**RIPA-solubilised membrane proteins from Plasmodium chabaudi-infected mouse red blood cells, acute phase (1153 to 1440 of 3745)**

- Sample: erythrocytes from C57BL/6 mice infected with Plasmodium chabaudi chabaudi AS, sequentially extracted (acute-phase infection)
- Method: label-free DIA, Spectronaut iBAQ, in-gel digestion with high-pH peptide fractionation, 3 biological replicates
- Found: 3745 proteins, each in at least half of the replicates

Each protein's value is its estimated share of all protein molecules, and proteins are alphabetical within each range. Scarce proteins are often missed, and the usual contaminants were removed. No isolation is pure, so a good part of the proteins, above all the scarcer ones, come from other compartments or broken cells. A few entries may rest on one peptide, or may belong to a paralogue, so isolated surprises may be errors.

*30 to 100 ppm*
- Abca3, Phospholipid-transporting ATPase ABCA3: known location: endosome and multivesicular body membrane
- Acot13, Acyl-coenzyme A thioesterase 13: known location: cytoplasm and cytosol
- Adcy6, Adenylate cyclase type 6: known location: cell membrane and cell projection
- Adcy9, Adenylate cyclase type 9: known location: cell membrane
- Afg3l1, Mitochondrial inner membrane m-AAA protease component AFG3L1: known location: mitochondrion
- Agpat3, 1-acyl-sn-glycerol-3-phosphate acyltransferase gamma: known location: endoplasmic reticulum and nucleus
- Aldh3a2, Aldehyde dehydrogenase family 3 member A2: known location: membrane and microsome membrane
- Ankh, Mineralization regulator ANKH: known location: cell membrane
- Anxa5, Annexin A5
- Ap1m1, AP-1 complex subunit mu-1: known location: Golgi and cytoplasmic vesicle
- Ap2a1, AP-2 complex subunit alpha-1: known location: cell membrane and membrane
- Ap2a2, AP-2 complex subunit alpha-2: known location: cell membrane and membrane
- Ap2m1, AP-2 complex subunit mu: known location: cell membrane and membrane
- Arf5, ADP-ribosylation factor 5: known location: Golgi and cytoplasm
- Armc1, Armadillo repeat-containing protein 1: known location: cytoplasm and mitochondrion
- Arpc5, Actin-related protein 2/3 complex subunit 5: known location: cytoplasm and cytoskeleton
- Atp5me, ATP synthase F(0) complex subunit e, mitochondrial: known location: mitochondrion
- Atp6v1d, V-type proton ATPase subunit D: known location: membrane and cytoplasmic vesicle
- Atp6v1g1, V-type proton ATPase subunit G 1: known location: apical cell membrane
- Atpaf2, ATP synthase mitochondrial F1 complex assembly factor 2: known location: mitochondrion
- Bet1, BET1 homolog: known location: endoplasmic reticulum and Golgi
- Btnl10, Butyrophilin-like protein 10: known location: membrane
- Capza2, F-actin-capping protein subunit alpha-2
- Card19, Caspase recruitment domain-containing protein 19: known location: endoplasmic reticulum and mitochondrion
- Cavin2, Caveolae-associated protein 2: known location: cytoplasm and cytosol
- Cbr4, 3-oxoacyl-[acyl-carrier-protein] reductase: known location: mitochondrion
- Ccny, Cyclin-Y: known location: cell membrane
- Cd38, ADP-ribosyl cyclase/cyclic ADP-ribose hydrolase 1: known location: membrane
- Chmp2a, Charged multivesicular body protein 2a: known location: late endosome membrane and cytoplasm
- Clns1a, Methylosome subunit pICln: known location: cytoplasm and cytosol
- Cnnm2, Metal transporter CNNM2: known location: cell membrane
- Coq9, Ubiquinone biosynthesis protein COQ9, mitochondrial: known location: mitochondrion
- Coro1c, Coronin-1C: known location: cell membrane and cell projection
- Cpne3, Copine-3: known location: nucleus and cytoplasm
- Creg1, Protein CREG1: known location: secreted
- Creld1, Protein disulfide isomerase Creld1: known location: membrane
- Csgalnact1, Chondroitin sulfate N-acetylgalactosaminyltransferase 1: known location: Golgi
- Cyb561d2, Transmembrane reductase CYB561D2: known location: endoplasmic reticulum and cytoplasmic vesicle membrane
- Cyrib, CYFIP-related Rac1 interactor B: known location: membrane and mitochondrion
- Dbt, Lipoamide acyltransferase component of branched-chain alpha-keto acid dehydrogenase complex, mitochondrial: known location: mitochondrion
- Ddx3x, ATP-dependent RNA helicase DDX3X: known location: cell membrane and nucleus
- Dguok, Deoxyguanosine kinase, mitochondrial: known location: mitochondrion and cytoplasm
- Dhrs1, Dehydrogenase/reductase SDR family member 1: known location: endoplasmic reticulum
- Dlg1, Disks large homolog 1: known location: cell membrane and basolateral cell membrane
- Dlgap4, Disks large-associated protein 4: known location: membrane
- Dmac2l, ATP synthase subunit s, mitochondrial: known location: mitochondrion
- Dnajb12, DnaJ homolog subfamily B member 12: known location: endoplasmic reticulum and nucleus
- Dnajb6, DnaJ homolog subfamily B member 6: known location: cytoplasm and perinuclear region
- Dnpep, Aspartyl aminopeptidase: known location: cytoplasm
- Eif2s1, Eukaryotic translation initiation factor 2 subunit 1: known location: cytoplasm and stress granule
- Eif2s3x, Eukaryotic translation initiation factor 2 subunit 3, X-linked: known location: cytoplasm and cytosol
- Emc4, ER membrane protein complex subunit 4: known location: endoplasmic reticulum
- Eno1, Alpha-enolase: known location: cytoplasm and cell membrane
- Enpp4, Bis(5'-adenosyl)-triphosphatase enpp4: known location: cell membrane
- Ergic2, Endoplasmic reticulum-Golgi intermediate compartment protein 2: known location: endoplasmic reticulum and Golgi
- Erlec1, Endoplasmic reticulum lectin 1: known location: endoplasmic reticulum
- Erlin1, Erlin-1: known location: endoplasmic reticulum
- Ermp1, Endoplasmic reticulum metallopeptidase 1: known location: endoplasmic reticulum
- Ethe1, Persulfide dioxygenase ETHE1, mitochondrial: known location: cytoplasm and nucleus
- Fdxr, NADPH:adrenodoxin oxidoreductase, mitochondrial: known location: mitochondrion
- G6pc3, Glucose-6-phosphatase 3: known location: endoplasmic reticulum
- Gba1, Lysosomal acid glucosylceramidase: known location: lysosome
- Gfm2, Ribosome-releasing factor 2, mitochondrial: known location: mitochondrion
- Glod4, Glyoxalase domain-containing protein 4: known location: mitochondrion
- Golga2, Golgin subfamily A member 2: known location: Golgi and endoplasmic reticulum
- Golga5, Golgin subfamily A member 5: known location: Golgi
- Gorasp2, Golgi reassembly-stacking protein 2: known location: Golgi and endoplasmic reticulum
- Gucd1, Protein GUCD1
- H1-4, Histone H1.4: known location: nucleus and chromosome
- H2-T23, H-2 class I histocompatibility antigen, D-37 alpha chain: known location: membrane
- Hars2, Histidine--tRNA ligase, mitochondrial: known location: mitochondrion
- Hk2, Hexokinase-2: known location: mitochondrion and cytoplasm
- Hsd17b4, Peroxisomal multifunctional enzyme type 2: known location: peroxisome
- Hsdl2, Hydroxysteroid dehydrogenase-like protein 2: known location: peroxisome and mitochondrion
- Hspe1, 10 kDa heat shock protein, mitochondrial: known location: mitochondrion
- Htra2, Serine protease HTRA2, mitochondrial: known location: mitochondrion
- Inhca, Inhibitor of carbonic anhydrase: known location: secreted
- Isca2, Iron-sulfur cluster assembly 2 homolog, mitochondrial: known location: mitochondrion
- Isoc2a, Isochorismatase domain-containing protein 2A: known location: cytoplasm and nucleus
- Itpr1, Inositol 1,4,5-trisphosphate-gated calcium channel ITPR1: known location: endoplasmic reticulum and cytoplasmic vesicle
- Ivd, Isovaleryl-CoA dehydrogenase, mitochondrial: known location: mitochondrion
- Jak1, Tyrosine-protein kinase JAK1: known location: endomembrane system
- L2hgdh, L-2-hydroxyglutarate dehydrogenase, mitochondrial: known location: mitochondrion
- Lin7c, Protein lin-7 homolog C: known location: cell membrane and basolateral cell membrane
- Marchf2, E3 ubiquitin-protein ligase MARCHF2: known location: endoplasmic reticulum and lysosome
- Mboat7, Membrane-bound acylglycerophosphatidylinositol O-acyltransferase MBOAT7: known location: endoplasmic reticulum
- Mfn2, Mitofusin-2: known location: mitochondrion
- Mpc1, Mitochondrial pyruvate carrier 1: known location: mitochondrion
- Mrpl3, Large ribosomal subunit protein uL3m: known location: mitochondrion
- Mrpl45, Large ribosomal subunit protein mL45: known location: mitochondrion
- Mrpl46, Large ribosomal subunit protein mL46: known location: mitochondrion
- Mrpl47, Large ribosomal subunit protein uL29m: known location: mitochondrion
- Mrps18b, Small ribosomal subunit protein mS40: known location: mitochondrion
- Mrps22, Small ribosomal subunit protein mS22: known location: mitochondrion
- Mrps25, Small ribosomal subunit protein mS25: known location: mitochondrion
- Mrps26, Small ribosomal subunit protein mS26: known location: mitochondrion
- Mrps35, Small ribosomal subunit protein mS35: known location: mitochondrion
- Mrps7, Small ribosomal subunit protein uS7m: known location: mitochondrion
- Mrrf, Ribosome-recycling factor, mitochondrial: known location: mitochondrion
- Mtatp8, ATP synthase F(0) complex subunit 8: known location: mitochondrion
- Mtch1, Mitochondrial carrier homolog 1: known location: mitochondrion
- Mtif2, Translation initiation factor IF-2, mitochondrial: known location: mitochondrion
- Mtnd4, NADH-ubiquinone oxidoreductase chain 4: known location: mitochondrion
- Muc13, Mucin-13: known location: cell membrane and secreted
- Myl12b, Myosin regulatory light chain 12B
- Myl6, Myosin light polypeptide 6
- Napg, Gamma-soluble NSF attachment protein: known location: membrane and Golgi
- Nars2, Asparaginyl-tRNA synthetase: known location: mitochondrion
- Naxe, NAD(P)H-hydrate epimerase: known location: mitochondrion and secreted
- Ndufa5, NADH dehydrogenase [ubiquinone] 1 alpha subcomplex subunit 5: known location: mitochondrion
- Ndufa7, NADH dehydrogenase [ubiquinone] 1 alpha subcomplex subunit 7: known location: mitochondrion
- Odr4, Protein odr-4 homolog: known location: membrane
- Ormdl2, ORM1-like protein 2: known location: endoplasmic reticulum
- Ormdl3, ORM1-like protein 3: known location: endoplasmic reticulum
- Oxsm, 3-oxoacyl-[acyl-carrier-protein] synthase, mitochondrial: known location: mitochondrion
- P2ry12, P2Y purinoceptor 12: known location: cell membrane
- Pabpc1, Polyadenylate-binding protein 1: known location: cytoplasm and stress granule
- Pals2, Protein PALS2: known location: membrane
- Parl, Presenilin-associated rhomboid-like protein, mitochondrial: known location: mitochondrion and nucleus
- PC000295.02.0, Adenosylhomocysteinase from Plasmodium chabaudi
- PCHAS_0111600, 6-cysteine protein P12, putative from Plasmodium chabaudi
- PCHAS_0308100, conserved Plasmodium protein, unknown function from Plasmodium chabaudi
- PCHAS_0318300, Plasmodium exported protein, unknown function from Plasmodium chabaudi
- PCHAS_0417300, conserved Plasmodium protein, unknown function from Plasmodium chabaudi
- PCHAS_0523200, conserved Plasmodium protein, unknown function from Plasmodium chabaudi
- PCHAS_0606600, eukaryotic translation initiation factor 3 subunit C, putative from Plasmodium chabaudi
- PCHAS_0625200, fam-a protein from Plasmodium chabaudi
- PCHAS_0806700, conserved protein, unknown function from Plasmodium chabaudi
- PCHAS_0820600, protein disulfide-isomerase PDI-Trans, putative from Plasmodium chabaudi
- PCHAS_0822000, inosine-5'-monophosphate dehydrogenase, putative from Plasmodium chabaudi
- PCHAS_0913000, dipeptidyl aminopeptidase 1, putative from Plasmodium chabaudi
- PCHAS_0914700, nucleolar protein 56, putative from Plasmodium chabaudi
- PCHAS_0916100, conserved protein, unknown function from Plasmodium chabaudi
- PCHAS_0922100, threonine--tRNA ligase, putative from Plasmodium chabaudi
- PCHAS_0927800, major facilitator superfamily-related transporter, putative from Plasmodium chabaudi
- PCHAS_1024300, eukaryotic translation initiation factor 3 subunit H, putative from Plasmodium chabaudi
- PCHAS_1024800, thioredoxin-like protein, putative from Plasmodium chabaudi
- PCHAS_1101000, skeleton-binding protein 1, putative from Plasmodium chabaudi
- PCHAS_1121000, cytochrome b-c1 complex subunit 9, putative from Plasmodium chabaudi
- PCHAS_1144900, Plasmodium exported protein (PHIST), unknown function from Plasmodium chabaudi
- PCHAS_1220000, heat shock protein 110, putative from Plasmodium chabaudi
- PCHAS_1228900, glutamate dehydrogenase, putative from Plasmodium chabaudi
- PCHAS_1229700, Plasmodium exported protein (PHIST), unknown function from Plasmodium chabaudi
- PCHAS_1232800, FACT complex subunit SPT16, putative from Plasmodium chabaudi
- PCHAS_1313100, M17 leucyl aminopeptidase, putative from Plasmodium chabaudi
- PCHAS_1315000, multidrug resistance protein 2, putative from Plasmodium chabaudi
- PCHAS_1342000, nucleoside-diphosphatase, putative from Plasmodium chabaudi
- PCHAS_1344500, SNARE protein, putative from Plasmodium chabaudi
- PCHAS_1345700, conserved Plasmodium protein, unknown function from Plasmodium chabaudi
- PCHAS_1351400, Qa-SNARE protein, putative from Plasmodium chabaudi
- PCHAS_1367500, lysine--tRNA ligase, putative from Plasmodium chabaudi
- PCHAS_1370100, exported protein IBIS1, putative from Plasmodium chabaudi
- PCHAS_1410400, ATP synthase subunit O, mitochondrial, putative from Plasmodium chabaudi
- PCHAS_1420100, golgi protein 1, putative from Plasmodium chabaudi
- PCHAS_1432700, thioredoxin peroxidase 2, putative from Plasmodium chabaudi
- PCHAS_1436700, clathrin heavy chain, putative from Plasmodium chabaudi
- PCHAS_1453900, SUMO-activating enzyme subunit 2, putative from Plasmodium chabaudi
- Pef1, Peflin: known location: cytoplasm and endoplasmic reticulum
- Pi4k2a, Phosphatidylinositol 4-kinase type 2-alpha: known location: Golgi and membrane raft
- Pign, GPI ethanolamine phosphate transferase 1: known location: endoplasmic reticulum
- Pigu, GPI-anchor transamidase component PIGU: known location: endoplasmic reticulum
- Pip4p2, Type 2 phosphatidylinositol 4,5-bisphosphate 4-phosphatase: known location: late endosome membrane and lysosome
- Pip5k1a, Phosphatidylinositol 4-phosphate 5-kinase type-1 alpha: known location: cell membrane and cytoplasm
- Ppic, Peptidyl-prolyl cis-trans isomerase C: known location: cytoplasm
- Ppid, Peptidyl-prolyl cis-trans isomerase D: known location: cytoplasm and nucleus
- Ppp1cb, Serine/threonine-protein phosphatase PP1-beta catalytic subunit: known location: cytoplasm and nucleus
- Prodh, Proline dehydrogenase 1, mitochondrial: known location: mitochondrion
- Psen1, Presenilin-1: known location: endoplasmic reticulum and Golgi
- Ptges2, Prostaglandin E synthase 2: known location: Golgi and nucleus
- Ptgir, Prostacyclin receptor: known location: cell membrane
- Ptpn11, Tyrosine-protein phosphatase non-receptor type 11: known location: cytoplasm
- Ptpn6, Tyrosine-protein phosphatase non-receptor type 6: known location: cytoplasm and nucleus
- Pura, Transcriptional activator protein Pur-alpha: known location: nucleus
- Q8C3W1, Uncharacterized protein C1orf198 homolog: known location: cytoplasm
- Rap2a, Ras-related protein Rap-2a: known location: midbody and cell projection
- Rell1, RELT-like protein 1: known location: cell membrane
- Retreg3, Reticulophagy regulator 3: known location: endoplasmic reticulum
- Rnf167, E3 ubiquitin-protein ligase RNF167: known location: lysosome and endosome membrane
- Rpl11, Large ribosomal subunit protein uL5: known location: nucleus and nucleolus
- Rpl35a, Large ribosomal subunit protein eL33: known location: cytoplasm
- Rpl8, Large ribosomal subunit protein uL2: known location: cytoplasm
- Rps11, Small ribosomal subunit protein uS17: known location: cytoplasm and nucleus
- Sars2, Serine--tRNA ligase, mitochondrial: known location: mitochondrion
- Selenoi, Ethanolaminephosphotransferase 1: known location: endoplasmic reticulum
- Selenot, Thioredoxin reductase-like selenoprotein T: known location: endoplasmic reticulum
- Selp, P-selectin: known location: cell membrane
- Sema4b, Semaphorin-4B: known location: membrane
- Sfxn2, Sideroflexin-2: known location: mitochondrion
- Sgpp1, Sphingosine-1-phosphate phosphatase 1: known location: endoplasmic reticulum and cell membrane
- Sh3tc2, SH3 domain and tetratricopeptide repeat-containing protein 2
- Skp1, S-phase kinase-associated protein 1
- Slc16a3, Monocarboxylate transporter 4: known location: cell membrane and basolateral cell membrane
- Slc25a35, Solute carrier family 25 member 35: known location: mitochondrion
- Slc25a40, Mitochondrial glutathione transporter SLC25A40: known location: mitochondrion
- Slc25a46, Mitochondrial outer membrane protein SLC25A46: known location: mitochondrion
- Slc30a9, Proton-coupled zinc antiporter SLC30A9, mitochondrial: known location: mitochondrion and nucleus
- Snd1, Staphylococcal nuclease domain-containing protein 1: known location: cytoplasm and nucleus
- Spn, Leukosialin: known location: membrane and cell projection
- Sri, Sorcin: known location: cytoplasm and sarcoplasmic reticulum membrane
- St3gal6, Type 2 lactosamine alpha-2,3-sialyltransferase: known location: Golgi
- Strip1, Striatin-interacting protein 1: known location: cytoplasm
- Stx17, Syntaxin-17: known location: endoplasmic reticulum and smooth endoplasmic reticulum membrane
- Stx5, Syntaxin-5: known location: endoplasmic reticulum and Golgi
- Susd2, Sushi domain-containing protein 2: known location: cell membrane
- Tars2, Threonine--tRNA ligase, mitochondrial: known location: mitochondrion
- Tbc1d24, TBC1 domain family member 24: known location: cell membrane and cytoplasm
- Tbrg4, FAST kinase domain-containing protein 4: known location: mitochondrion
- Timm22, Mitochondrial import inner membrane translocase subunit Tim22: known location: mitochondrion
- Tmbim6, Bax inhibitor 1: known location: endoplasmic reticulum
- Tmem106b, Transmembrane protein 106B: known location: late endosome membrane and lysosome
- Tmem126a, Transmembrane protein 126A: known location: mitochondrion
- Tmem165, Putative divalent cation/proton antiporter TMEM165: known location: Golgi
- Tmem167a, Protein kish-A: known location: Golgi
- Tmem41b, Transmembrane protein 41B: known location: endoplasmic reticulum and endomembrane system
- Tom1, Target of Myb1 membrane trafficking protein: known location: cytoplasm and endosome membrane
- Tomm20, Mitochondrial import receptor subunit TOM20 homolog: known location: mitochondrion
- Tpst2, Protein-tyrosine sulfotransferase 2: known location: Golgi
- Trim58, E3 ubiquitin-protein ligase TRIM58
- Tspan13, Tetraspanin-13: known location: membrane
- Ttc7a, Tetratricopeptide repeat protein 7A: known location: cytoplasm and cell membrane
- Tuba1c, Tubulin alpha-1C chain: known location: cytoplasm and cytoskeleton
- Ufc1, Ubiquitin-fold modifier-conjugating enzyme 1
- Ufsp2, Ufm1-specific protease 2: known location: endoplasmic reticulum and cytoplasm
- Uggt1, UDP-glucose:glycoprotein glucosyltransferase 1: known location: endoplasmic reticulum
- Uqcrq, Cytochrome b-c1 complex subunit 8: known location: mitochondrion
- Usp7, Ubiquitin carboxyl-terminal hydrolase 7: known location: nucleus and cytoplasm
- Vamp8, Vesicle-associated membrane protein 8: known location: lysosome and late endosome membrane
- Vps45, Vacuolar protein sorting-associated protein 45: known location: Golgi and endosome membrane
- Vtn, Vitronectin: known location: secreted and extracellular space
- Xpnpep3, Xaa-Pro aminopeptidase 3: known location: mitochondrion and cytoplasm
- Yipf5, Protein YIPF5: known location: Golgi and cytoplasmic vesicle

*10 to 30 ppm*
- Aldh6a1, Methylmalonate-semialdehyde/malonate-semialdehyde dehydrogenase [acylating], mitochondrial from Mus musculus: known location: mitochondrion
- Ap1g1, AP-1 complex subunit gamma-1 from Mus musculus: known location: Golgi and cytoplasmic vesicle
- Apoa1, Apolipoprotein A-I from Mus musculus: known location: secreted
- Atp5mj, ATP synthase F(0) complex subunit j, mitochondrial from Mus musculus: known location: mitochondrion
- Atp7b, Copper-transporting ATPase 2 from Mus musculus: known location: Golgi and late endosome
- Bin2, Bridging integrator 2 from Mus musculus: known location: cytoplasm and cell projection
- Bri3bp, BRI3-binding protein from Mus musculus: known location: mitochondrion
- Clcn7, H(+)/Cl(-) exchange transporter 7 from Mus musculus: known location: lysosome
- Cox15, Heme A synthase COX15 from Mus musculus: known location: mitochondrion
- Ctdsp1, Carboxy-terminal domain RNA polymerase II polypeptide A small phosphatase 1 from Mus musculus: known location: nucleus
- Derl2, Derlin-2 from Mus musculus: known location: endoplasmic reticulum
- Dmac1, Distal membrane-arm assembly complex protein 1 from Mus musculus: known location: mitochondrion
- Dnajb4, DnaJ homolog subfamily B member 4 from Mus musculus: known location: cytoplasm and cell membrane
- Dnase1l1, Deoxyribonuclease-1-like 1 from Mus musculus: known location: endoplasmic reticulum
- Fam210a, Protein FAM210A from Mus musculus: known location: membrane and mitochondrion
- Get3, ATPase GET3 from Mus musculus: known location: cytoplasm and endoplasmic reticulum
- Glmp, Glycosylated lysosomal membrane protein from Mus musculus: known location: lysosome
- Glo1, Lactoylglutathione lyase from Mus musculus
- Gramd4, GRAM domain-containing protein 4 from Mus musculus: known location: mitochondrion and endoplasmic reticulum
- Jak2, Tyrosine-protein kinase JAK2 from Mus musculus: known location: endomembrane system and cytoplasm
- Lancl2, LanC-like protein 2 from Mus musculus: known location: nucleus and cytoplasm
- Letmd1, LETM1 domain-containing protein 1 from Mus musculus: known location: mitochondrion and nucleus
- Mfsd10, Major facilitator superfamily domain-containing protein 10 from Mus musculus: known location: nucleus and cell membrane
- Mpp2, MAGUK p55 subfamily member 2 from Mus musculus: known location: cell projection and dendrite
- Mrps18a, Large ribosomal subunit protein mL66 from Mus musculus: known location: mitochondrion
- Mtfr1l, Mitochondrial fission regulator 1-like from Mus musculus: known location: mitochondrion
- Ndufaf1, Complex I intermediate-associated protein 30, mitochondrial from Mus musculus: known location: mitochondrion
- PCHAS_0401200, fam-a protein from Plasmodium chabaudi
- PCHAS_0901500, syntaxin, putative from Plasmodium chabaudi
- PCHAS_0902700, conserved Plasmodium protein, unknown function from Plasmodium chabaudi
- PCHAS_1033700, conserved Plasmodium protein, unknown function from Plasmodium chabaudi
- PCHAS_1040400, 26S proteasome regulatory subunit RPN6, putative from Plasmodium chabaudi
- PCHAS_1117300, rhomboid protease ROM10, putative from Plasmodium chabaudi
- PCHAS_1146300, fam-a protein from Plasmodium chabaudi
- PCHAS_1222300, cell division cycle ATPase, putative from Plasmodium chabaudi
- PCHAS_1306100, copper transporter, putative from Plasmodium chabaudi
- PCHAS_1327000, FYVE and coiled-coil domain-containing protein, putative from Plasmodium chabaudi
- PCHAS_1331900, fam-a protein from Plasmodium chabaudi
- PCHAS_1353600, MSP7-like protein from Plasmodium chabaudi
- Pigt, GPI-anchor transamidase component PIGT from Mus musculus: known location: endoplasmic reticulum
- Pip4p1, Type 1 phosphatidylinositol 4,5-bisphosphate 4-phosphatase from Mus musculus: known location: late endosome membrane and lysosome
- Pnpla6, Patatin-like phospholipase domain-containing protein 6 from Mus musculus: known location: endoplasmic reticulum
- Psmb2, Proteasome subunit beta type-2 from Mus musculus: known location: cytoplasm and nucleus
- Rspry1, RING finger and SPRY domain-containing protein 1 from Mus musculus: known location: secreted
- Rsu1, Ras suppressor protein 1 from Mus musculus
- Scarb1, Scavenger receptor class B member 1 from Mus musculus: known location: cell membrane and membrane
- Sco1, Protein SCO1 homolog, mitochondrial from Mus musculus: known location: mitochondrion
- Slc18a2, Synaptic vesicular amine transporter from Mus musculus: known location: cytoplasmic vesicle and secretory vesicle
- Stx16, Syntaxin-16 from Mus musculus: known location: Golgi
- Tfb1m, Dimethyladenosine transferase 1, mitochondrial from Mus musculus: known location: mitochondrion
- Tmem222, Transmembrane protein 222 from Mus musculus: known location: membrane and cell projection
- Tspan32, Tetraspanin-32 from Mus musculus: known location: membrane
- Ttc7b, Tetratricopeptide repeat protein 7B from Mus musculus: known location: cytoplasm and cytosol
- Txndc5, Thioredoxin domain-containing protein 5 from Mus musculus: known location: endoplasmic reticulum
- Vamp5, Vesicle-associated membrane protein 5 from Mus musculus: known location: cell membrane and endomembrane system
- Vkorc1l1, Vitamin K epoxide reductase complex subunit 1-like protein 1 from Mus musculus: known location: endoplasmic reticulum
- Vsir, V-type immunoglobulin domain-containing suppressor of T-cell activation from Mus musculus: known location: cell membrane